Mouse corpus callosum 14 days after lysolecithin-induced demyelination versus uninjected controls (1 to 242 of 485)

Injecting lysolecithin, a membrane-disrupting lysophospholipid, into the mouse corpus callosum produces a focal loss of myelin and oligodendrocytes. Myeloid cells then clear the myelin debris, and oligodendrocyte regeneration follows. Lesion tissue at 14 days after injection, a phase in which inflammation is resolving and repair is under way, was compared with corpus callosum from uninjected mice.

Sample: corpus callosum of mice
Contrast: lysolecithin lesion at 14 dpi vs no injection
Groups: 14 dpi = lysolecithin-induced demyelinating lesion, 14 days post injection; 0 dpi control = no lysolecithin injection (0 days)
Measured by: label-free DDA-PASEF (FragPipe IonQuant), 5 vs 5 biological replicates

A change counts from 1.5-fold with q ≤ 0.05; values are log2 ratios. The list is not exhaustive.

Of 4568 proteins compared, 406 were higher and 79 lower in “14 dpi” than in “0 dpi control”.

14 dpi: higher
Vim Vimentin [P20152]: +3.8, q=3e-09
Hcls1 Hematopoietic lineage cell-specific protein [P49710]: +3.6, q=2e-06
Gfap Glial fibrillary acidic protein [P03995]: +3.6, q=6e-10
Itgb2 Integrin beta-2 [P11835]: +3.1, q=1e-09
Itgam Integrin alpha-M [P05555]: +3.0, q=6e-09
Grn Progranulin [P28798]: +2.7, q=7e-08
Ctsz Cathepsin Z [Q9WUU7]: +2.6, q=3e-09
Anxa3 Annexin A3 [O35639]: +2.6, q=3e-09
Npl N-acetylneuraminate lyase [Q9DCJ9]: +2.6, q=1e-07
Nckap1l Nck-associated protein 1-like [Q8K1X4]: +2.6, q=2e-06
Lcp1 Plastin-2 [Q61233]: +2.6, q=2e-09
Fabp7 Fatty acid-binding protein, brain [P51880]: +2.6, q=2e-08
Hk2 Hexokinase-2 [O08528]: +2.5, q=3e-06
Bin2 Bridging integrator 2 [D3Z6Q9]: +2.5, q=0.0001
Stat1 Signal transducer and activator of transcription 1 [P42225]: +2.5, q=1e-09
Anxa2 Annexin A2 [P07356]: +2.4, q=6e-10
Lpcat2 Lysophosphatidylcholine acyltransferase 2 [Q8BYI6]: +2.3, q=2e-05
Clic1 Chloride intracellular channel protein 1 [Q9Z1Q5]: +2.2, q=3e-10
C1qc Complement C1q subcomponent subunit C [Q02105]: +2.2, q=2e-05
C1qb Complement C1q subcomponent subunit B [P14106]: +2.2, q=6e-05
Abi3 ABI gene family member 3 [Q8BYZ1]: +2.2, q=5e-05
Hexb Beta-hexosaminidase subunit beta [P20060]: +2.2, q=6e-09
Pld1 Phospholipase D1 [Q9Z280]: +2.2, q=3e-05
Arhgdib Rho GDP-dissociation inhibitor 2 [Q61599]: +2.1, q=6e-08
Ctsd Cathepsin D [P18242]: +2.1, q=1e-09
Itgb5 Integrin beta-5 [O70309]: +2.1, q=1e-05
Arpc1b Actin-related protein 2/3 complex subunit 1B [Q9WV32]: +2.1, q=2e-07
C1qa Complement C1q subcomponent subunit A [P98086]: +2.1, q=4e-05
Fermt3 Fermitin family homolog 3 [Q8K1B8]: +2.0, q=2e-05
Flna Filamin-A [Q8BTM8]: +2.0, q=3e-07
Rpl30 Large ribosomal subunit protein eL30 [P62889]: +2.0, q=0.0009
Anxa4 Annexin A4 [P97429]: +2.0, q=1e-09
Samhd1 Deoxynucleoside triphosphate triphosphohydrolase SAMHD1 [Q60710]: +1.9, q=6e-08
Lgals1 Galectin-1 [P16045]: +1.9, q=7e-08
Hexa Beta-hexosaminidase subunit alpha [P29416]: +1.9, q=3e-09
Cnn3 Calponin-3 [Q9DAW9]: +1.9, q=5e-07
Rgs10 Regulator of G-protein signaling 10 [Q9CQE5]: +1.9, q=8e-09
Psme2 Proteasome activator complex subunit 2 [P97372]: +1.9, q=7e-08
Dhrs1 Dehydrogenase/reductase SDR family member 1 [Q99L04]: +1.9, q=1e-10
Psme1 Proteasome activator complex subunit 1 [P97371]: +1.8, q=5e-08
Iqgap1 Ras GTPase-activating-like protein IQGAP1 [Q9JKF1]: +1.8, q=7e-08
Tagln2 Transgelin-2 [Q9WVA4]: +1.8, q=3e-07
C4b Complement C4-B [P01029]: +1.7, q=4e-06
Slc14a1 Urea transporter 1 [Q8VHL0]: +1.7, q=0.001
Git2 ARF GTPase-activating protein GIT2 [Q9JLQ2]: +1.7, q=7e-06
Itga6 Integrin alpha-6 [Q61739]: +1.7, q=4e-08
Asph Aspartyl/asparaginyl beta-hydroxylase [Q8BSY0]: +1.7, q=2e-06
Lgmn Legumain [O89017]: +1.7, q=3e-07
Msn Moesin [P26041]: +1.6, q=3e-09
Kctd12 BTB/POZ domain-containing protein KCTD12 [Q6WVG3]: +1.6, q=2e-07
Sgpl1 Sphingosine-1-phosphate lyase 1 [Q8R0X7]: +1.6, q=3e-07
Scamp2 Secretory carrier-associated membrane protein 2 [Q9ERN0]: +1.6, q=4e-06
Cotl1 Coactosin-like protein [Q9CQI6]: +1.5, q=3e-09
Nhlrc3 NHL repeat-containing protein 3 [Q8CCH2]: +1.5, q=0.002
Rpl27 Large ribosomal subunit protein eL27 [P61358]: +1.5, q=0.002
Ptbp1 Polypyrimidine tract-binding protein 1 [P17225]: +1.5, q=2e-07
Ctsb Cathepsin B [P10605]: +1.5, q=1e-08
Vasp Vasodilator-stimulated phosphoprotein [P70460]: +1.5, q=0.0002
S100a6 Protein S100-A6 [P14069]: +1.4, q=0.0004
Htra1 Serine protease HTRA1 [Q9R118]: +1.4, q=7e-05
Ctsa Lysosomal protective protein [P16675]: +1.4, q=3e-08
Nelfe Negative elongation factor E [P19426]: +1.4, q=9e-05
Rps27l Small ribosomal subunit protein eS27-like [Q6ZWY3]: +1.4, q=0.0002
Apoe Apolipoprotein E [P08226]: +1.4, q=1e-08
Gja1 Gap junction alpha-1 protein [P23242]: +1.4, q=1e-05
Rrbp1 Ribosome-binding protein 1 [Q99PL5]: +1.4, q=1e-07
Irgm1 Immunity-related GTPase family M protein 1 [Q60766]: +1.3, q=4e-05
Pgm5 Phosphoglucomutase-like protein 5 [Q8BZF8]: +1.3, q=8e-05
Mt2 Metallothionein-2 [P02798]: +1.3, q=2e-05
Serpinh1 Serpin H1 [P19324]: +1.3, q=1e-06
Fgb Fibrinogen beta chain [Q8K0E8]: +1.3, q=0.01
Glb1 Beta-galactosidase [P23780]: +1.3, q=1e-06
Srsf1 Serine/arginine-rich splicing factor 1 [Q6PDM2]: +1.3, q=0.0002
Vcam1 Vascular cell adhesion protein 1 [P29533]: +1.3, q=1e-06
Alb Albumin [P07724]: +1.3, q=0.01
Uap1l1 UDP-N-acetylhexosamine pyrophosphorylase-like protein 1 [Q3TW96]: +1.3, q=6e-07
Prdx6 Peroxiredoxin-6 [O08709]: +1.3, q=2e-08
Mgst1 Microsomal glutathione S-transferase 1 [Q91VS7]: +1.3, q=3e-06
Tagln Transgelin [P37804]: +1.3, q=0.007
Rplp0 Large ribosomal subunit protein uL10 [P14869]: +1.3, q=2e-05
Stxbp2 Syntaxin-binding protein 2 [Q64324]: +1.3, q=2e-06
Ostf1 Osteoclast-stimulating factor 1 [Q62422]: +1.3, q=5e-07
Pnp Purine nucleoside phosphorylase [P23492]: +1.3, q=7e-08
Serpina1b Alpha-1-antitrypsin 1-2 [P22599]: +1.3, q=0.03

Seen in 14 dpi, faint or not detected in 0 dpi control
Stard5 StAR-related lipid transfer protein 5 [Q9EPQ7]: 4/5 replicates
S100a4 Protein S100-A4 [P07091]: 5/5 replicates
Nup43 Nucleoporin Nup43 [P59235]: 4/5 replicates
Lgals3 Galectin-3 [P16110]: 5/5 replicates
Rnf213 E3 ubiquitin-protein ligase RNF213 [E9Q555]: 5/5 replicates
Mpeg1 Macrophage-expressed gene 1 protein [A1L314]: 5/5 replicates
Gvin1 Interferon-induced very large GTPase 1 [Q80SU7]: 5/5 replicates
H2-D1 H-2 class I histocompatibility antigen, D-B alpha chain [P01899]: 5/5 replicates
Aif1 Allograft inflammatory factor 1 [O70200]: 5/5 replicates
Ifit3 Interferon-induced protein with tetratricopeptide repeats 3 [Q64345]: 5/5 replicates
Cd44 CD44 antigen [P15379]: 5/5 replicates
Lgals3bp Galectin-3-binding protein [Q07797]: 5/5 replicates
Igfbp5 Insulin-like growth factor-binding protein 5 [Q07079]: 5/5 replicates
Tor3a Torsin-3A [Q9ER38]: 5/5 replicates
Tap2 Antigen peptide transporter 2 [P36371]: 5/5 replicates
Gpnmb Transmembrane glycoprotein NMB [Q99P91]: 5/5 replicates
Slc22a4 Solute carrier family 22 member 4 [Q9Z306]: 5/5 replicates
Itih1 Inter-alpha-trypsin inhibitor heavy chain H1 [Q61702]: 5/5 replicates
Phf11 PHD finger protein 11 [A6H5X4]: 4/5 replicates
Polr2b DNA-directed RNA polymerase II subunit RPB2 [Q8CFI7]: 5/5 replicates
Lpl Lipoprotein lipase [P11152]: 4/5 replicates
S100a8 Protein S100-A8 [P27005]: 4/5 replicates
Psmb8 Proteasome subunit beta type-8 [P28063]: 5/5 replicates
Rac2 Ras-related C3 botulinum toxin substrate 2 [Q05144]: 5/5 replicates
Phkg2 Phosphorylase b kinase gamma catalytic chain, liver/testis isoform [Q9DB30]: 4/5 replicates
Cd68 Macrosialin [P31996]: 5/5 replicates
Serpina3n Serine protease inhibitor A3N [Q91WP6]: 5/5 replicates
Nwd2 NACHT and WD repeat domain-containing protein 2 [Q6P5U7]: 5/5 replicates
Tor1aip2 Torsin-1A-interacting protein 2 [Q8BYU6]: 4/5 replicates
Ptprc Receptor-type tyrosine-protein phosphatase C [P06800]: 5/5 replicates
Apbb1ip Amyloid beta A4 precursor protein-binding family B member 1-interacting protein [Q8R5A3]: 5/5 replicates
Bmp2k BMP-2-inducible protein kinase [Q91Z96]: 5/5 replicates
Ifi204 Interferon-activable protein 204 [P0DOV2]: 5/5 replicates
Flnc Filamin-C [Q8VHX6]: 5/5 replicates
Pycard Apoptosis-associated speck-like protein containing a CARD [Q9EPB4]: 5/5 replicates
Ly86 Lymphocyte antigen 86 [O88188]: 5/5 replicates
Cx3cr1 CX3C chemokine receptor 1 [Q9Z0D9]: 5/5 replicates
Arfrp1 ADP-ribosylation factor-related protein 1 [Q8BXL7]: 4/5 replicates
Pon3 Serum paraoxonase/lactonase 3 [Q62087]: 5/5 replicates
Inpp5d Phosphatidylinositol 3,4,5-trisphosphate 5-phosphatase 1 [Q9ES52]: 5/5 replicates
Gbp3 Guanylate-binding protein 3 [Q61107]: 5/5 replicates
Cmtm3 CKLF-like MARVEL transmembrane domain-containing protein 3 [Q99LJ5]: 5/5 replicates
Rab32 Ras-related protein Rab-32 [Q9CZE3]: 5/5 replicates
Cntf Ciliary neurotrophic factor [P51642]: 4/5 replicates
Ifit1 Antiviral innate immune response effector IFIT1 [Q64282]: 5/5 replicates
Tapbp Tapasin [Q9R233]: 5/5 replicates
Cd48 CD48 antigen [P18181]: 4/5 replicates
Lyz2 Lysozyme C-2 [P08905]: 5/5 replicates
Rpl28 Large ribosomal subunit protein eL28 [P41105]: 5/5 replicates
Ctsc Dipeptidyl peptidase 1 [P97821]: 5/5 replicates
Hk3 Hexokinase-3 [Q3TRM8]: 5/5 replicates
Rpl10a Large ribosomal subunit protein uL1 [P53026]: 5/5 replicates
Osmr Oncostatin-M-specific receptor subunit beta [O70458]: 4/5 replicates
Lag3 Lymphocyte activation gene 3 protein [Q61790]: 5/5 replicates
Isg15 Ubiquitin-like protein ISG15 [Q64339]: 5/5 replicates
Nfkb2 Nuclear factor NF-kappa-B p100 subunit [Q9WTK5]: 4/5 replicates
Tax1bp3 Tax1-binding protein 3 [Q9DBG9]: 4/5 replicates
Rbmxl1 RNA binding motif protein, X-linked-like-1 [Q91VM5]: 5/5 replicates
Ier3ip1 Immediate early response 3-interacting protein 1 [Q9CR20]: 4/5 replicates
Vav1 Proto-oncogene vav [P27870]: 5/5 replicates
Unc93b1 Protein unc-93 homolog B1 [Q8VCW4]: 5/5 replicates
Xaf1 XIAP-associated factor 1 [Q5NBU8]: 4/5 replicates
Fcgr2 Low affinity immunoglobulin gamma Fc region receptor II [P08101]: 5/5 replicates
Ifi211 Interferon-activable protein 211 [P0DOV1]: 5/5 replicates
Steap4 Metalloreductase STEAP4 [Q923B6]: 5/5 replicates
Sting1 Stimulator of interferon genes protein [Q3TBT3]: 4/5 replicates
Q8WUR0 Protein C19orf12 homolog: 5/5 replicates
Ctsh Pro-cathepsin H [P49935]: 5/5 replicates
Myo9b Unconventional myosin-IXb [Q9QY06]: 5/5 replicates
Fcgr1 High affinity immunoglobulin gamma Fc receptor I [P26151]: 5/5 replicates
Snrpf Small nuclear ribonucleoprotein F [P62307]: 4/5 replicates
Gbp5 Guanylate-binding protein 5 [Q8CFB4]: 5/5 replicates
Ifitm3 Interferon-induced transmembrane protein 3 [Q9CQW9]: 4/5 replicates
Adcyap1r1 Pituitary adenylate cyclase-activating polypeptide type I receptor [P70205]: 4/5 replicates
Ifit2 Interferon-induced protein with tetratricopeptide repeats 2 [Q64112]: 5/5 replicates
Lipa Lysosomal acid lipase/cholesteryl ester hydrolase [Q9Z0M5]: 5/5 replicates
Psmb10 Proteasome subunit beta type-10 [O35955]: 5/5 replicates
Ncf2 Neutrophil cytosol factor 2 [O70145]: 5/5 replicates
Rigi Antiviral innate immune response receptor RIG-I [Q6Q899]: 5/5 replicates

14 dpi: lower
H1-0 Histone H1.0 [P10922]: -1.0, q=0.002
Rcan2 Calcipressin-2 [Q9JHG2]: -1.0, q=0.0006
Mypop Myb-related transcription factor, partner of profilin [Q8R4U1]: -0.9, q=0.0007
Mobp Myelin-associated oligodendrocyte basic protein [Q9D2P8]: -0.8, q=6e-05
Lgi3 Leucine-rich repeat LGI family member 3 [Q8K406]: -0.8, q=9e-06
Cdc42ep2 Cdc42 effector protein 2 [Q8JZX9]: -0.8, q=0.001
Aagab Alpha- and gamma-adaptin-binding protein p34 [Q8R2R3]: -0.8, q=0.008
Ddt D-dopachrome decarboxylase [O35215]: -0.8, q=0.003
Cadm4 Cell adhesion molecule 4 [Q8R464]: -0.8, q=3e-05
Msmo1 Methylsterol monooxygenase 1 [Q9CRA4]: -0.8, q=0.0005
Ppp1r16b Protein phosphatase 1 regulatory inhibitor subunit 16B [Q8VHQ3]: -0.8, q=0.003
Ttbk1 Tau-tubulin kinase 1 [Q6PCN3]: -0.7, q=1e-06
Gpr37 Prosaposin receptor GPR37 [Q9QY42]: -0.7, q=1e-05
Efnb3 Ephrin-B3 [O35393]: -0.7, q=1e-05
Ppp1r14a Protein phosphatase 1 regulatory subunit 14A [Q91VC7]: -0.7, q=0.003
Zc2hc1a Zinc finger C2HC domain-containing protein 1A [Q8BJH1]: -0.7, q=4e-06
Daam2 Disheveled-associated activator of morphogenesis 2 [Q80U19]: -0.7, q=9e-08
Camkk2 Calcium/calmodulin-dependent protein kinase kinase 2 [Q8C078]: -0.7, q=6e-08
Amigo1 Amphoterin-induced protein 1 [Q80ZD8]: -0.7, q=0.02
Tsc22d3 TSC22 domain family protein 3 [Q9Z2S7]: -0.7, q=0.003
Nat8l N-acetylaspartate synthetase [Q3UGX3]: -0.7, q=7e-05
Fam177a1 Protein FAM177A1 [Q8BR63]: -0.7, q=0.0001
Map1a Microtubule-associated protein 1A [Q9QYR6]: -0.7, q=8e-06
Kcna2 Potassium voltage-gated channel subfamily A member 2 [P63141]: -0.7, q=1e-06
Scn8a Sodium channel protein type 8 subunit alpha [Q9WTU3]: -0.7, q=5e-06
Map7d2 MAP7 domain-containing protein 2 [A2AG50]: -0.7, q=6e-06
Ubl3 Ubiquitin-like protein 3 [Q9Z2M6]: -0.7, q=0.0008
Prkcz Protein kinase C zeta type [Q02956]: -0.7, q=0.005
Fdps Farnesyl pyrophosphate synthase [Q920E5]: -0.6, q=0.0001
Kcna6 Potassium voltage-gated channel subfamily A member 6 [Q61923]: -0.6, q=0.0003
Adam23 Disintegrin and metalloproteinase domain-containing protein 23 [Q9R1V7]: -0.6, q=9e-07
Luzp1 Leucine zipper protein 1 [Q8R4U7]: -0.6, q=2e-06
Fa2h Fatty acid 2-hydroxylase [Q5MPP0]: -0.6, q=0.0004
Mpp3 MAGUK p55 subfamily member 3 [O88910]: -0.6, q=2e-06
Kcna1 Potassium voltage-gated channel subfamily A member 1 [P16388]: -0.6, q=1e-05
Lgi2 Leucine-rich repeat LGI family member 2 [Q8K4Z0]: -0.6, q=7e-06
Anln Anillin [Q8K298]: -0.6, q=0.005
Sacs Sacsin [Q9JLC8]: -0.6, q=1e-06
Hmgcs1 Hydroxymethylglutaryl-CoA synthase, cytoplasmic [Q8JZK9]: -0.6, q=0.0003
Mecp2 Methyl-CpG-binding protein 2 [Q9Z2D6]: -0.6, q=0.004
Hcn3 Potassium/sodium hyperpolarization-activated cyclic nucleotide-gated channel 3 [O88705]: -0.6, q=0.008
Slc16a7 Monocarboxylate transporter 2 [O70451]: -0.6, q=0.01
Tmem278 Transmembrane protein 278 [Q3TYP4]: -0.6, q=0.03
Hdgfl3 Hepatoma-derived growth factor-related protein 3 [Q9JMG7]: -0.6, q=0.0004
Idi1 Isopentenyl-diphosphate Delta-isomerase 1 [P58044]: -0.6, q=0.0001
Cacna1b Voltage-dependent N-type calcium channel subunit alpha-1B [O55017]: -0.6, q=0.007
Atg4c Cysteine protease ATG4C [Q811C2]: -0.6, q=0.03

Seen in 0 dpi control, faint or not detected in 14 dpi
Otud7a OTU domain-containing protein 7A [Q8R554]: 5/5 replicates
Yod1 Ubiquitin thioesterase OTU1 [Q8CB27]: 4/5 replicates
Q8K1L6 Uncharacterized protein C16orf74 homolog: 4/5 replicates
Stambpl1 AMSH-like protease [Q76N33]: 4/5 replicates
Tmem94 Transmembrane protein 94 [Q7TSH8]: 4/5 replicates
Erbb4 Receptor tyrosine-protein kinase erbB-4 [Q61527]: 5/5 replicates
Fam120b Constitutive coactivator of peroxisome proliferator-activated receptor gamma [Q6RI63]: 5/5 replicates
Tmem229a Transmembrane protein 229A [B9EJI9]: 5/5 replicates
Fgfr1op2 FGFR1 oncogene partner 2 homolog [Q9CRA9]: 5/5 replicates
Ccp110 Centriolar coiled-coil protein of 110 kDa [Q7TSH4]: 5/5 replicates
Dhcr24 Delta(24)-sterol reductase [Q8VCH6]: 5/5 replicates
Chtop Chromatin target of PRMT1 protein [Q9CY57]: 5/5 replicates
Tmcc1 Transmembrane and coiled-coil domains protein 1 [Q69ZZ6]: 5/5 replicates
Slc25a14 Brain mitochondrial carrier protein 1 [Q9Z2B2]: 5/5 replicates
Unk RING finger protein unkempt homolog [Q8BL48]: 5/5 replicates
Lrfn1 Leucine-rich repeat and fibronectin type III domain-containing protein 1 [Q2WF71]: 4/5 replicates
Sec14l1 SEC14-like protein 1 [A8Y5H7]: 5/5 replicates
Rwdd2a RWD domain-containing protein 2A [Q9D9S3]: 5/5 replicates
Mapk11 Mitogen-activated protein kinase 11 [Q9WUI1]: 4/5 replicates
Ei24 Etoposide-induced protein 2.4 [Q61070]: 4/5 replicates
Rffl E3 ubiquitin-protein ligase rififylin [Q6ZQM0]: 4/5 replicates
Tlcd3b Ceramide synthase [Q7TNV1]: 4/5 replicates
Gas2l1 GAS2-like protein 1 [Q8JZP9]: 5/5 replicates
Cyb5r4 Cytochrome b5 reductase 4 [Q3TDX8]: 4/5 replicates
Custos Protein CUSTOS [Q3UY34]: 4/5 replicates
Rem2 GTP-binding protein REM 2 [Q8VEL9]: 5/5 replicates
Pmvk Phosphomevalonate kinase [Q9D1G2]: 5/5 replicates
Mfge8 Lactadherin [P21956]: 4/5 replicates
Chrm3 Muscarinic acetylcholine receptor M3 [Q9ERZ3]: 4/5 replicates
Map3k10 Mitogen-activated protein kinase kinase kinase 10 [Q66L42]: 4/5 replicates
Bok Bcl-2-related ovarian killer protein [O35425]: 5/5 replicates
Egln1 Egl nine homolog 1 [Q91YE3]: 4/5 replicates

Microglia and macrophage proteins (Itgam, Itgb2, Aif1, Mpeg1, Cd44) and complement C1q subunits remain strongly raised. An interferon signature is also evident: Stat1 increases, and Ifit3, Ifi204, Ifitm3 and the MHC class I chain H2-D1 are detected only in lesions. Reduced proteins include myelin and axonal proteins such as Mobp, Cadm4, Kcna1, Kcna2 and Scn8a, along with cholesterol-synthesis enzymes (Msmo1 and Fdps lower; Dhcr24 not detected in lesions), in line with incomplete myelin repair.